Xenopus laevis 14-3-3 protein theta (ywhaq.L) [A0A1L8GBH6]

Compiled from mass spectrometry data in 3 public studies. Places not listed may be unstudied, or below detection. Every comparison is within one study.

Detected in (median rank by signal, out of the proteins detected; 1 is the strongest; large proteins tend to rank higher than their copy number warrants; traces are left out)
- oocytes	#670 of 5100 (1 study)
- animal cap blastomeres	#350 of 740 (1 study)

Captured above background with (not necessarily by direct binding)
- Nrp1 pull-down vs IgG control pull-down — anti-IgG, anti-DCC and anti-Nrp1 immunoprecipitates from brains of Xenopus laevis embryos — quantified only in Nrp1 IP (n=2)